**Homo sapiens MEMO1 Protein MEMO1 (entries 1 to 225 of 675)**

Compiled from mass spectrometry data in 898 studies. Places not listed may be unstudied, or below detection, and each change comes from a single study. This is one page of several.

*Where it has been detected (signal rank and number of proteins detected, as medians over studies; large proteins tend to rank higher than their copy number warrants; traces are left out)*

* skin organoid epidermis; #620 of 7100 (1 study)
* pelvis bone marrow; #700 of 5500 (1 study)
* epithelial cells; #570 of 2900 (1 study)
* podocytes; #630 of 2900 (1 study)
* organotypic epidermis; #970 of 6700 (1 study)
* hair shaft; #260 of 440 (1 study)
* 1321N1 cells; #1300 of 11000 (1 study)
* bronchial epithelial cells; #940 of 5500 (1 study)
* stratum corneum; #800 of 3500 (1 study)
* bronchial epithelial cells (Homo sapiens with Severe acute respiratory syndrome-related coronavirus); #1000 of 5400 (1 study)
* jejunal enteroids; #1200 of 6700 (1 study)
* bronchial epithelial cells (Homo sapiens with Severe acute respiratory syndrome coronavirus 2); #1100 of 5400 (1 study)
* sweat; #450 of 920 (2 studies, 440 to 460)
* MD55A3 cells; #1300 of 7700 (1 study)
* BLM cells; #1400 of 7700 (1 study)
* ME-1 cells; #1200 of 5800 (1 study)
* cultured adipocytes; #1300 of 6000 (1 study)
* HMy2.C1R cells; #1400 of 7700 (1 study)
* SK-MEL-28 cells; #1700 of 11000 (1 study)
* lymphoma cell lines; #1600 of 9100 (1 study)
* SIG-M5 cells; #1300 of 5800 (1 study)
* A549 cells (Homo sapiens with Influenza A virus); #1400 of 7100 (4 studies, 700 to 4100)
* IMR-90 cells; #1500 of 7500 (1 study)
* bone marrow mesenchymal stromal cells; #1300 of 5800 (1 study)
* synovial fibroblasts; #1300 of 6000 (1 study)
* SCaBER cells; #1200 of 5400 (1 study)
* RD cells (Homo sapiens with Enterovirus A71); #870 of 2600 (1 study)
* HCCLM3 cells; #1300 of 5800 (1 study)
* RS4;11 cells; #1300 of 5800 (1 study)
* colorectal cancer organoids; #1400 of 6200 (3 studies, 1300 to 3700)
* dental pulp stem cells; #1200 of 4400 (1 study)
* leukemic stem/progenitor cells; #1600 of 7800 (1 study)
* EA.hy926 cells; #1600 of 7900 (2 studies, 1400 to 1700)
* A549 cells (Homo sapiens with Influenza B virus); #1300 of 5300 (1 study)
* lymphoblastoid cells; #1100 of 3600 (2 studies, 950 to 1200)
* H460 cells; #1500 of 6500 (1 study)
* urothelial cells (Homo sapiens with BK polyomavirus); #1600 of 7500 (1 study)
* MOLM-13 cells; #1300 of 4800 (4 studies, 950 to 1500)
* OE33 cells; #1200 of 4600 (2 studies, 970 to 1500)
* EBC-1 cells; #1500 of 7100 (1 study)
* vertebra bone marrow; #1400 of 5400 (1 study)
* OECM-1 cells; #1500 of 6700 (1 study)
* urothelial cells; #1600 of 7500 (1 study)
* limbal epithelial stem cells; #1200 of 4100 (1 study)
* mobilized peripheral blood CD34+ cells; #1700 of 8300 (1 study)
* MV4-11 cells; #1500 of 6700 (5 studies, 1500 to 2700)
* MDA-MB-415 cells; #1200 of 4000 (1 study)
* SD-1 cells; #1400 of 5700 (1 study)
* OCI-AML5 cells; #1500 of 5900 (1 study)
* EOL-1 cells; #1500 of 5900 (1 study)
* blood; #1100 of 3400 (1 study)
* A549 cells (Homo sapiens with Human adenovirus C serotype 5); #1400 of 5600 (1 study)
* melanoma; #1700 of 7300 (3 studies, 810 to 2500)
* intermediate monocytes; #1200 of 4100 (1 study)
* MM6 cells; #1500 of 5900 (1 study)
* cultured breast cell line; #1600 of 6900 (1 study)
* SiHa cells (Homo sapiens with Human papillomavirus type 16); #1200 of 3900 (1 study)
* BJ fibroblasts; #980 of 2500 (1 study)
* RKO cells; #1500 of 5900 (7 studies, 790 to 3500)
* GAMG cells; #1700 of 7000 (2 studies, 820 to 2500)
* OCI-AML3 cells; #1300 of 4300 (3 studies, 1300 to 1500)
* A549-ACE2 cells (Homo sapiens with Severe acute respiratory syndrome-related coronavirus); #1500 of 5700 (1 study)
* LS180 cells; #2100 of 11000 (1 study)
* U251 cells; #1600 of 6600 (2 studies, 1300 to 2000)
* KG-1a cells; #1600 of 6000 (1 study)
* N/TERT keratinocytes; #1400 of 4700 (1 study)
* articular chondrocytes; #1700 of 7200 (1 study)
* NCI-H1975 cells; #1500 of 5500 (2 studies, 980 to 2000)
* Mono-Mac-6 cells; #1600 of 6000 (1 study)
* PL-21 cells; #1500 of 5700 (1 study)
* OPM-2 cells; #1800 of 8100 (1 study)
* colon goblet cells; #1700 of 6800 (1 study)
* SK-MEL-2 cells; #1700 of 6600 (1 study)
* U2OS cells; #1500 of 5200 (18 studies, middle half 1100 to 1900)
* endothelial cells; #1400 of 4300 (1 study)
* A431/CCKBR cells; #1200 of 3500 (1 study)
* DU145 cells; #1600 of 6200 (2 studies, 1500 to 1700)
* liver spheroids; #1600 of 5900 (1 study)
* SW1463 cells; #1900 of 8600 (1 study)
* SQ20B cells; #1200 of 3200 (1 study)
* HEL92.1.7 cells; #1600 of 5800 (1 study)
* heart left ventricle; #1700 of 6800 (2 studies, 1400 to 2000)
* imBMEP-A cells; #1200 of 3500 (1 study)
* MEG-01 cells; #1800 of 7300 (2 studies, 1600 to 2000)
* KG-1 cells; #1600 of 6000 (1 study)
* SK-OV-3 cells; #1500 of 4800 (3 studies, 1100 to 2400)
* choroid plexus organoids; #1700 of 6300 (1 study)
* lung endothelial cells; #2000 of 8500 (1 study)
* SW620 cells; #1700 of 6500 (5 studies, 1500 to 2100)
* SeAx cells; #1200 of 3500 (1 study)
* epidermis of skin equivalent; #1300 of 3700 (1 study)
* SKM-1 cells; #1600 of 6000 (1 study)
* kidney endothelial cells; #2000 of 8500 (1 study)
* peripheral blood leukocytes; #1400 of 4100 (1 study)
* SK-MEL-147 cells; #1900 of 8000 (1 study)
* U1 cells (Homo sapiens with Human immunodeficiency virus 1); #1700 of 6400 (1 study)
* kidney tubular epithelial cells; #2100 of 9200 (1 study)
* NCI-H838 cells; #1200 of 3100 (1 study)
* NB4 cells; #1500 of 4900 (2 studies)
* A549-ACE2 cells (Homo sapiens with Severe acute respiratory syndrome coronavirus 2); #1700 of 5700 (3 studies, 1400 to 2800)
* PLB-985 cells; #1700 of 5900 (1 study)
* JSQ-3 cells; #1300 of 3300 (1 study)
* NCH82 cells; #1100 of 2600 (1 study)
* A549 cells; #1800 of 6500 (24 studies, middle half 1400 to 2000)
* SW480 cells; #1900 of 7400 (6 studies, 1900 to 3900)
* HMEC-1 cells; #1300 of 3300 (1 study)
* liver endothelial cells; #2100 of 8400 (1 study)
* microglia; #1900 of 7200 (1 study)
* OV81.2 cells; #1900 of 7200 (1 study)
* ML-2 cells; #1700 of 5800 (1 study)
* T24 cells; #1800 of 6100 (2 studies, 1500 to 2000)
* UM-UC-3 cells; #1500 of 4100 (2 studies, 1300 to 1600)
* AML cells; #1700 of 5800 (4 studies, 890 to 3900)
* keratinocytes; #1400 of 4000 (5 studies, 1100 to 1500)
* blood outgrowth endothelial cells; #2100 of 8300 (1 study)
* HBEC3-KT cells; #1600 of 4600 (1 study)
* A673 cells; #1800 of 5900 (2 studies, 1300 to 2200)
* BxPC-3 cells; #1300 of 3300 (3 studies, 1300 to 1500)
* renal proximal tubular epithelial cells (Homo sapiens with BK polyomavirus); #2000 of 7500 (1 study)
* colon; #1600 of 4800 (3 studies, 1100 to 3200)
* RPE1 cells; #1400 of 3800 (4 studies, 1300 to 2100)
* renal proximal tubular epithelial cells; #2000 of 7500 (1 study)
* MDA-MB-468 cells; #1700 of 5600 (5 studies, 1300 to 3900)
* mature monocyte-derived dendritic cells (Homo sapiens with human herpesvirus 1); #1400 of 3800 (1 study)
* colon organoids; #1700 of 5400 (2 studies, 1100 to 2300)
* Huh1 cells; #1800 of 5900 (2 studies, 1600 to 1900)
* DLD-1 cells; #1600 of 4600 (7 studies, 1300 to 3000)
* HCC1937 cells; #1500 of 4100 (1 study)
* cardiac endothelial cells; #2100 of 8400 (1 study)
* SCC13 cells; #1500 of 4400 (1 study)
* cultured cancer cells; #2100 of 8300 (1 study)
* Ewing sarcoma cells; #2000 of 7300 (1 study)
* Ramos cells; #1900 of 6600 (3 studies, 1600 to 2000)
* hepatocytes; #1500 of 4100 (5 studies, 1400 to 3000)
* left ventricle myocardium; #1200 of 2700 (2 studies, 730 to 1800)
* coronary artery endothelial cells; #1600 of 4700 (3 studies, 1400 to 2300)
* endothelial colony forming cells; #2200 of 8300 (1 study)
* GP2d cells; #1900 of 6200 (1 study)
* myocardium; #1800 of 6000 (1 study)
* brain endothelial cells; #2200 of 8500 (1 study)
* skeletal muscle fibers; #1100 of 2200 (3 studies, 1000 to 1300)
* MCF10A cells; #1800 of 5600 (9 studies, middle half 1700 to 2300)
* iPSC-derived microglia; #2000 of 6700 (2 studies, 1400 to 2500)
* RCC4 cells; #1900 of 6300 (1 study)
* liver sinusoidal endothelial cells; #2000 of 6800 (1 study)
* H1975 cells; #1300 of 3000 (1 study)
* hTERT RPE-1 cells; #2000 of 7100 (3 studies, 1700 to 3800)
* Kasumi-1 cells; #1600 of 4500 (3 studies, 750 to 2300)
* HT-29 cells; #2100 of 7500 (5 studies, 220 to 3400)
* H1299 cells; #2100 of 7300 (3 studies, 2000 to 2500)
* transplanted colon organoids; #1700 of 4700 (1 study)
* KM12SM cells; #2000 of 6700 (1 study)
* OKF6/TERT1 cells; #1600 of 4100 (1 study)
* aortic endothelial cells; #2300 of 8600 (1 study)
* A431 cells; #1900 of 6200 (4 studies, 1500 to 3000)
* monocyte-derived mature dendritic cells (Homo sapiens with Human alphaherpesvirus 1); #1500 of 3900 (1 study)
* A549 cells (Homo sapiens with Simian adenovirus Y25 with Severe acute respiratory syndrome coronavirus 2); #2000 of 6400 (1 study)
* NCI-H1650 cells; #1400 of 3300 (1 study)
* mature monocyte-derived dendritic cells (Homo sapiens with human herpesvirus 2); #1500 of 3800 (1 study)
* soleus muscle; #1500 of 3600 (1 study)
* ACHN cells; #1500 of 3400 (1 study)
* A549-ACE2 cells; #1900 of 5700 (3 studies, 1600 to 2900)
* AML blasts; #1900 of 5800 (2 studies, 1500 to 2300)
* CD34+ hematopoietic stem/progenitor cells; #2100 of 7000 (1 study)
* Hs 578T cells; #1900 of 5500 (1 study)
* nasal secretions; #940 of 1400 (1 study)
* HFF-1 cells (Homo sapiens with Monkeypox virus); #1400 of 3000 (1 study)
* PC-3 cells; #2000 of 6400 (9 studies, middle half 1400 to 2100)
* HT-1080 cells; #1800 of 5000 (5 studies, 330 to 3600)
* epidermis; #1300 of 2400 (2 studies, 1200 to 1400)
* aortic smooth muscle cells; #1900 of 5300 (1 study)
* kidney; #2100 of 6400 (1 study)
* LP-1 cells; #2300 of 8100 (1 study)
* trophoblast stem cells; #1900 of 5200 (2 studies, 1100 to 2700)
* bone marrow mesenchymal stem cells; #1900 of 5500 (2 studies, 360 to 3500)
* SCC61 cells; #1500 of 3300 (1 study)
* HPAC cells; #1700 of 4300 (2 studies, 1500 to 1900)
* skin; #1600 of 3700 (5 studies, 400 to 3600)
* triple-negative breast cancer cells; #1200 of 2300 (1 study)
* Panc-1 cells; #2100 of 6200 (6 studies, 1200 to 3300)
* olfactory neuroepithelial cells; #1400 of 2900 (1 study)
* platelets; #1600 of 3500 (5 studies, 1200 to 1800)
* SET-2 cells; #2000 of 5900 (1 study)
* internal thoracic artery endothelial cells; #1400 of 3000 (1 study)
* HAP1 cells; #2200 of 7100 (9 studies, middle half 2000 to 2700)
* OVCAR-8 cells; #2100 of 6300 (2 studies, 1500 to 2700)
* pancreatic cancer cells; #2200 of 7000 (2 studies, 2100 to 2300)
* colorectal tumor; #1900 of 5100 (4 studies, 1800 to 2300)
* umbilical vein endothelial cells; #2000 of 5600 (4 studies, 1900 to 2400)
* MIA PaCa-2 cells; #2100 of 6100 (9 studies, middle half 1800 to 3100)
* interventricular septum; #2000 of 5400 (1 study)
* intestinal epithelial cell monolayers; #2000 of 5500 (1 study)
* jejunal mucosa; #2100 of 6400 (1 study)
* HL-60 cells; #1800 of 4800 (4 studies, 1100 to 2200)
* SEM cells; #2400 of 8100 (1 study)
* monocyte-derived macrophages; #2000 of 5800 (5 studies, 1600 to 4600)
* BT40 cells; #1800 of 4600 (1 study)
* SK-HEP-1 cells; #1600 of 3600 (1 study)
* U937 cells; #2000 of 5400 (6 studies, 1400 to 4500)
* LS1034 cells; #2400 of 7900 (1 study)
* THP-1 cells; #2000 of 5500 (14 studies, middle half 1700 to 2300)
* K562 cells; #2100 of 6100 (21 studies, middle half 1500 to 2400)
* Caco-2 cells; #2000 of 5200 (5 studies, 760 to 4300)
* AsPC-1 cells; #1700 of 4000 (3 studies, 910 to 2700)
* mesenchymal stem cells; #2200 of 6300 (3 studies, 1800 to 3300)
* monocyte-derived mature dendritic cells (Homo sapiens with Human alphaherpesvirus 2); #1700 of 3900 (1 study)
* heart; #1800 of 4300 (2 studies, 1500 to 2100)
* liver; #1900 of 4800 (18 studies, middle half 1500 to 2100)
* Ewing sarcoma xenograft tumors (Homo sapiens with Mus musculus); #2000 of 5600 (1 study)
* A2780 cells; #2100 of 6100 (4 studies, 850 to 2400)
* RD cells; #2400 of 7700 (2 studies, 1600 to 3200)
* THP-1 macrophages; #1900 of 4900 (5 studies, 1800 to 2500)
* SU-DIPGXIII cells; #1400 of 2600 (1 study)
* CHLA-266 cells; #1400 of 2700 (1 study)
* cholangiocytes; #2400 of 7500 (1 study)
* U-87 MG cells; #2400 of 7400 (3 studies, 1600 to 3100)
* PEER cells; #1600 of 3400 (1 study)
* HPDE cells; #1400 of 2500 (1 study)
* adrenal gland; #2300 of 6900 (2 studies, 1500 to 3100)
* H441 cells; #2400 of 7700 (2 studies, 2400 to 2500)
* foreskin fibroblasts; #1500 of 3000 (3 studies, 1400 to 2900)
* blood neutrophils; #1800 of 4000 (7 studies, 1100 to 2100)
* primary hepatocytes; #2000 of 5400 (2 studies, 1900 to 2200)
* B-ALL cells; #1200 of 1800 (1 study)
* monocytes; #1700 of 3900 (1 study)